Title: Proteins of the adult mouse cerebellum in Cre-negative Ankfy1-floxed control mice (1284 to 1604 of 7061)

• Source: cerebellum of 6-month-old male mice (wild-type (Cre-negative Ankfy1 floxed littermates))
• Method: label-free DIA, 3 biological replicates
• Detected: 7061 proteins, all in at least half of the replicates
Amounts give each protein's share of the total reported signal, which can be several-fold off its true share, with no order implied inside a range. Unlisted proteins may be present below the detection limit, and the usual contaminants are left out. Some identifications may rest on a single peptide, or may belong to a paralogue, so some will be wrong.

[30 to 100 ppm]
Iron-sulfur clusters transporter ABCB7, mitochondrial (Abcb7); Abl interactor 2 (Abi2); Actin-binding LIM protein 2 (Ablim2); Costars family protein ABRACL (Abracl); Acyl-CoA dehydrogenase family member 10 (Acad10); Very long-chain specific acyl-CoA dehydrogenase, mitochondrial (Acadvl); Acyl-coenzyme A thioesterase 11 (Acot11); Fatty acid CoA ligase Acsl3 (Acsl3); Beta-centractin (Actr1b); Actin-related protein 3B (Actr3b); Adhesion G protein-coupled receptor L3 (Adgrl3); Adenylosuccinate synthetase isozyme 2 (Adss2); Mitochondrial inner membrane m-AAA protease component AFG3L2 (Afg3l2); Arf-GAP with GTPase, ANK repeat and PH domain-containing protein 3 (Agap3); Arf-GAP domain and FG repeat-containing protein 1 (Agfg1); 1-acyl-sn-glycerol-3-phosphate acyltransferase alpha (Agpat1); AH receptor-interacting protein (Aip); A-kinase anchor protein 12 (Akap12); Aflatoxin B1 aldehyde reductase member 2 (Akr7a2); Delta-aminolevulinic acid dehydratase (Alad); Delta-1-pyrroline-5-carboxylate dehydrogenase, mitochondrial (Aldh4a1); Alpha-1,3/1,6-mannosyltransferase ALG2 (Alg2); AMP deaminase 2 (Ampd2); AP-1 complex subunit gamma-1 (Ap1g1).
AP-3 complex subunit delta-1 (Ap3d1); AP-3 complex subunit mu-2 (Ap3m2); MICOS complex subunit Mic27 (Apool); Amyloid-beta precursor protein (App); DCC-interacting protein 13-alpha (Appl1); DCC-interacting protein 13-beta (Appl2); ADP-ribosylation factor 4 (Arf4); Rho guanine nucleotide exchange factor 7 (Arhgef7); Armadillo repeat-containing protein 1 (Armc1); Beta-arrestin-1 (Arrb1); Acid ceramidase (Asah1); Aspartoacylase (Aspa); ATPase family AAA domain-containing protein 3A (Atad3a); Bifunctional purine biosynthesis protein ATIC (Atic); V-type proton ATPase subunit D (Atp6v1d); Large proline-rich protein BAG6 (Bag6); BAR/IMD domain-containing adapter protein 2 (Baiap2); Bcl-2-associated transcription factor 1 (Bclaf1); BolA-like protein 2 (Bola2); Protein BRICK1 (Brk1); Serine/threonine-protein kinase BRSK2 (Brsk2); Transcription factor BTF3 homolog 4 (Btf3l4); Mitotic checkpoint protein BUB3 (Bub3); Calcium-binding protein 39 (Cab39).
Voltage-dependent P/Q-type calcium channel subunit alpha-1A (Cacna1a); Voltage-dependent L-type calcium channel subunit beta-4 (Cacnb4); Capping protein, Arp2/3 and myosin-I linker protein 2 (Carmil2); Caveolae-associated protein 1 (Cavin1); Coiled-coil domain-containing protein 92 (Ccdc92); CD81 antigen (Cd81); Cadherin-15 (Cdh15); Cadherin-2 (Cdh2); Cyclin-dependent kinase 17 (Cdk17); Cyclin-dependent kinase 5 (Cdk5); Centromere protein V (Cenpv); Centrosomal protein of 164 kDa (Cep164); CDGSH iron-sulfur domain-containing protein 2 (Cisd2); Citramalyl-CoA lyase, mitochondrial (Clybl); N-acylneuraminate cytidylyltransferase (Cmas); CKLF-like MARVEL transmembrane domain-containing protein 4 (Cmtm4); CKLF-like MARVEL transmembrane domain-containing protein 5 (Cmtm5); Calponin-3 (Cnn3); Cannabinoid receptor 1 (Cnr1); Collagen alpha-2(IV) chain (Col4a2); Catechol O-methyltransferase (Comt); Coatomer subunit beta' (Copb2); COP9 signalosome complex subunit 7a (Cops7a); COP9 signalosome complex subunit 8 (Cops8).
Ubiquinone biosynthesis protein COQ9, mitochondrial (Coq9); Carnitine O-acetyltransferase (Crat); Quinone oxidoreductase-like protein 2 (Cryzl2); Casein kinase II subunit alpha (Csnk2a1); Casein kinase II subunit beta (Csnk2b); Cystatin-C (Cst3); Catenin delta-2 (Ctnnd2); Cullin-3 (Cul3); Cytoplasmic FMR1-interacting protein 1 (Cyfip1); Cysteine-rich and transmembrane domain-containing protein 1 (Cystm1); Dolichyl-diphosphooligosaccharide--protein glycosyltransferase subunit DAD1 (Dad1); Serine/threonine-protein kinase DCLK2 (Dclk2); Dehydrogenase/reductase SDR family member 1 (Dhrs1); Dehydrogenase/reductase SDR family member 4 (Dhrs4); Disks large homolog 3 (Dlg3); DnaJ homolog subfamily B member 6 (Dnajb6); Dystonin (Dst); Dystrobrevin alpha (Dtna); Cytoplasmic dynein 1 intermediate chain 1 (Dync1i1); Cytoplasmic dynein 1 light intermediate chain 2 (Dync1li2); EH domain-binding protein 1 (Ehbp1); EH domain-containing protein 3 (Ehd3); Eukaryotic translation initiation factor 3 subunit C (Eif3c); Eukaryotic translation initiation factor 3 subunit J-A (Eif3j1).
Eukaryotic translation initiation factor 3 subunit K (Eif3k); Bifunctional glutamate/proline--tRNA ligase (Eprs1); Epidermal growth factor receptor kinase substrate 8-like protein 2 (Eps8l2); Ergosterol biosynthetic protein 28 homolog (Erg28); RNA-binding protein EWS (Ewsr1); FAS-associated factor 2 (Faf2); Phenylalanine--tRNA ligase beta subunit (Farsb); Protocadherin Fat 2 (Fat2); rRNA 2'-O-methyltransferase fibrillarin (Fbl); Fibroblast growth factor 12 (Fgf12); Four and a half LIM domains protein 1 (Fhl1); Mitochondrial fission 1 protein (Fis1); Flotillin-2 (Flot2); Ketosamine-3-kinase (Fn3krp); Formin-binding protein 1 (Fnbp1); RNA-binding protein FXR1 (Fxr1); Ras GTPase-activating protein-binding protein 2 (G3bp2); Gamma-aminobutyric acid type B receptor subunit 1 (Gabbr1); Gamma-aminobutyric acid type B receptor subunit 2 (Gabbr2); Gamma-aminobutyric acid receptor subunit beta-2 (Gabrb2); Glycine cleavage system H protein, mitochondrial (Gcsh); Ganglioside-induced differentiation-associated protein 1-like 1 (Gdap1l1); Growth hormone-inducible transmembrane protein (Ghitm); Guanine nucleotide-binding protein subunit alpha-11 (Gna11).
Metabotropic glycine receptor (Gpr158); Growth factor receptor-bound protein 2 (Grb2); Glutamate receptor 2 (Gria2); Delphilin (Grid2ip); Glutamate receptor ionotropic, kainate 2 (Grik2); Metabotropic glutamate receptor 4 (Grm4); Glycogen synthase kinase-3 alpha (Gsk3a); Eukaryotic peptide chain release factor GTP-binding subunit ERF3A (Gspt1); Glutathione S-transferase kappa 1 (Gstk1); Hyaluronan and proteoglycan link protein 4 (Hapln4); Histidine--tRNA ligase, cytoplasmic (Hars1); Host cell factor 1 (Hcfc1); Potassium/sodium hyperpolarization-activated cyclic nucleotide-gated channel 2 (Hcn2); 3-hydroxyisobutyryl-CoA hydrolase, mitochondrial (Hibch); High mobility group protein B2 (Hmgb2); Hydroxymethylglutaryl-CoA lyase, mitochondrial (Hmgcl); Inactive hydroxysteroid dehydrogenase-like protein 1 (Hsdl1); Hydroxysteroid dehydrogenase-like protein 2 (Hsdl2); Heat shock-related 70 kDa protein 2 (Hspa2); Huntingtin (Htt); Isoleucine--tRNA ligase, mitochondrial (Iars2); Isochorismatase domain-containing protein 2A (Isoc2a); Inosine triphosphate pyrophosphatase (Itpa); Inositol-trisphosphate 3-kinase A (Itpka).
Intersectin-2 (Itsn2); Junctional adhesion molecule C (Jam3); Lysine--tRNA ligase (Kars1); Voltage-gated potassium channel KCNC1 (Kcnc1); Kinesin-like protein KIF21A (Kif21a); Kinesin-like protein KIF2A (Kif2a); Kinesin-1 heavy chain (Kif5b); Importin subunit alpha-4 (Kpna3); U6 snRNA-associated Sm-like protein LSm6 (Lsm6); Putative RNA-binding protein Luc7-like 2 (Luc7l2); MAP6 domain-containing protein 1 (Map6d1); Serine/threonine-protein kinase MARK1 (Mark1); S-adenosylmethionine synthase isoform type-2 (Mat2a); Methylcrotonoyl-CoA carboxylase beta chain, mitochondrial (Mccc2); Monoglyceride lipase (Mgll); Malectin (Mlec); Mannose-6-phosphate isomerase (Mpi); Small ribosomal subunit protein mS26 (Mrps26); Small ribosomal subunit protein uS5m (Mrps5); Mitochondrial carrier homolog 1 (Mtch1); Microtubule cross-linking factor 3 (Mtcl3); C-1-tetrahydrofolate synthase, cytoplasmic (Mthfd1); Protein MTSS 1 (Mtss1); Metaxin-2 (Mtx2).
Myeloid-associated differentiation marker (Myadm); Myosin light chain 3 (Myl3); Unconventional myosin-Id (Myo1d); Unconventional myosin-VI (Myo6); ATP-dependent (S)-NAD(P)H-hydrate dehydratase (Naxd); Neural cell adhesion molecule 2 (Ncam2); Neutral cholesterol ester hydrolase 1 (Nceh1); NADH dehydrogenase [ubiquinone] flavoprotein 3, mitochondrial (Ndufv3); NFU1 iron-sulfur cluster scaffold homolog, mitochondrial (Nfu1); NmrA-like family domain-containing protein 1 (Nmral1); Neurexin-3 (Nrxn3); Neuronal vesicle trafficking-associated protein 1 (Nsg1); OCIA domain-containing protein 1 (Ociad1); Serine/threonine-protein kinase PAK 2 (Pak2); Poly(rC)-binding protein 3 (Pcbp3); Propionyl-CoA carboxylase beta chain, mitochondrial (Pccb); Protocadherin alpha-4 (Pcdha4); Phosphoenolpyruvate carboxykinase [GTP], mitochondrial (Pck2); Prenylcysteine oxidase 1 (Pcyox1); 28 kDa heat- and acid-stable phosphoprotein (Pdap1); Programmed cell death protein 5 (Pdcd5); Programmed cell death protein 6 (Pdcd6); [Pyruvate dehydrogenase (acetyl-transferring)] kinase isozyme 3, mitochondrial (Pdk3); Peflin (Pef1).
ATP-dependent 6-phosphofructokinase, liver type (Pfkl); Phosphatidylinositol 4-kinase alpha (Pi4ka); 1-phosphatidylinositol 4,5-bisphosphate phosphodiesterase beta-1 (Plcb1); PI-PLC X domain-containing protein 3 (Plcxd3); Pyridoxal phosphate homeostasis protein (Plpbp); Pinin (Pnn); Purine nucleoside phosphorylase (Pnp); Pyridoxine-5'-phosphate oxidase (Pnpo); NADPH--cytochrome P450 reductase (Por); Liprin-alpha-3 (Ppfia3); Peptidyl-prolyl cis-trans isomerase-like 1 (Ppil1); Protein phosphatase 1H (Ppm1h); Protein phosphatase 1 regulatory subunit 1B (Ppp1r1b); Serine/threonine-protein phosphatase 2A 56 kDa regulatory subunit epsilon isoform (Ppp2r5e); Prolyl endopeptidase (Prep); cAMP-dependent protein kinase catalytic subunit alpha (Prkaca); Proline dehydrogenase 1, mitochondrial (Prodh); Pre-mRNA-processing-splicing factor 8 (Prpf8); Ribose-phosphate pyrophosphokinase 1 (Prps1); Proteasome subunit beta type-1 (Psmb1); Proteasome subunit beta type-5 (Psmb5); 26S proteasome regulatory subunit 6B (Psmc4); 26S proteasome regulatory subunit 8 (Psmc5); 26S proteasome regulatory subunit 10B (Psmc6).
26S proteasome non-ATPase regulatory subunit 14 (Psmd14); 26S proteasome non-ATPase regulatory subunit 3 (Psmd3); 26S proteasome non-ATPase regulatory subunit 8 (Psmd8); Phosphoserine phosphatase (Psph); Geranylgeranyl transferase type-2 subunit alpha (Rabggta); UV excision repair protein RAD23 homolog B (Rad23b); RNA-binding protein Raly (Raly); Arginine--tRNA ligase, cytoplasmic (Rars1); Histone-binding protein RBBP4 (Rbbp4); Histone-binding protein RBBP7 (Rbbp7); Raftlin-2 (Rftn2); GTP-binding protein Rheb (Rheb); Transforming protein RhoA (Rhoa); Regulating synaptic membrane exocytosis protein 1 (Rims1); Large ribosomal subunit protein uL16 (Rpl10); Large ribosomal subunit protein eL27 (Rpl27); Large ribosomal subunit protein eL32 (Rpl32); Large ribosomal subunit protein eL38 (Rpl38); Dolichyl-diphosphooligosaccharide--protein glycosyltransferase subunit 1 (Rpn1); Small ribosomal subunit protein uS12 (Rps23); RuvB-like 2 (Ruvbl2); Ryanodine receptor 2 (Ryr2); Scaffold attachment factor B1 (Safb); Secretory carrier-associated membrane protein 4 (Scamp4).
Sodium channel regulatory subunit beta-1 (Scn1b); Protein transport protein Sec23A (Sec23a); SEC23-interacting protein (Sec23ip); Thioredoxin reductase-like selenoprotein T (Selenot); Serpin B6 (Serpinb6); SH3 and multiple ankyrin repeat domains protein 1 (Shank1); SH3 and multiple ankyrin repeat domains protein 2 (Shank2); Mitochondrial outer membrane protein SLC25A46 (Slc25a46); Long-chain fatty acid transport protein 1 (Slc27a1); Sodium-coupled neutral amino acid transporter 3 (Slc38a3); Sodium/calcium exchanger 1 (Slc8a1); Synaptosomal-associated protein 47 (Snap47); Gamma-synuclein (Sncg); Staphylococcal nuclease domain-containing protein 1 (Snd1); U5 small nuclear ribonucleoprotein 40 kDa protein (Snrnp40); U1 small nuclear ribonucleoprotein 70 kDa (Snrnp70); U1 small nuclear ribonucleoprotein C (Snrpc); Small nuclear ribonucleoprotein F (Snrpf); Alpha-1-syntrophin (Snta1); NHP2-like protein 1 (Snu13); Sorting nexin-1 (Snx1); Sorting nexin-2 (Snx2); Protein spire homolog 1 (Spire1); Proto-oncogene tyrosine-protein kinase Src (Src).
Spermidine synthase (Srm); Serrate RNA effector molecule homolog (Srrt); Serine/arginine-rich splicing factor 10 (Srsf10); Serine/arginine-rich splicing factor 5 (Srsf5); Lupus La protein homolog (Ssb); Single-stranded DNA-binding protein, mitochondrial (Ssbp1); Translocon-associated protein subunit delta (Ssr4); Serine-threonine kinase receptor-associated protein (Strap); Syntaxin-12 (Stx12); Syntaxin-binding protein 5-like (Stxbp5l); Succinate--CoA ligase [GDP-forming] subunit beta, mitochondrial (Suclg2); Sulfotransferase 4A1 (Sult4a1); Sulfite oxidase, mitochondrial (Suox); FACT complex subunit SPT16 (Supt16h); Surfeit locus protein 4 (Surf4); Threonine--tRNA ligase 1, cytoplasmic (Tars1); Transcription elongation factor A protein 1 (Tcea1); Transferrin receptor protein 1 (Tfrc); Mitochondrial import inner membrane translocase subunit TIM44 (Timm44); Transmembrane emp24 domain-containing protein 9 (Tmed9); Voltage-gated monoatomic cation channel TMEM109 (Tmem109); Transmembrane protein 201 (Tmem201); Thymosin beta-4 (Tmsb4x); Thioredoxin-related transmembrane protein 1 (Tmx1).
Toll-interacting protein (Tollip); Tropomyosin alpha-4 chain (Tpm4); Tripeptidyl-peptidase 2 (Tpp2); Transformer-2 protein homolog beta (Tra2b); TNF receptor-associated factor 3 (Traf3); Trafficking protein particle complex subunit 3 (Trappc3); Trafficking protein particle complex subunit 9 (Trappc9); Tripartite motif-containing protein 3 (Trim3); CCA tRNA nucleotidyltransferase 1, mitochondrial (Trnt1); Protein tweety homolog 3 (Ttyh3); Twinfilin-1 (Twf1); Thioredoxin domain-containing protein 17 (Txndc17); Splicing factor U2AF 65 kDa subunit (U2af2); Ubiquitin-like protein 3 (Ubl3); Ubiquitin-like protein 4A (Ubl4a); Ubiquilin-2 (Ubqln2); UBX domain-containing protein 1 (Ubxn1); Ubiquitin-fold modifier 1 (Ufm1); Protein unc-80 homolog (Unc80); Regulator of nonsense transcripts 1 (Upf1); Ubiquinol-cytochrome c reductase complex assembly factor 2 (Uqcc2); Cytochrome b-c1 complex subunit 9 (Uqcr10); Cytochrome b-c1 complex subunit 10 (Uqcr11); Cytochrome b-c1 complex subunit 6, mitochondrial (Uqcrh).
General vesicular transport factor p115 (Uso1); Ubiquitin carboxyl-terminal hydrolase 9X (Usp9x); Vesicle-associated membrane protein 1 (Vamp1); Valine--tRNA ligase (Vars1); Vinculin (Vcl); WD repeat domain phosphoinositide-interacting protein 2 (Wipi2); Exportin-1 (Xpo1); Exportin-7 (Xpo7); Synaptobrevin homolog YKT6 (Ykt6).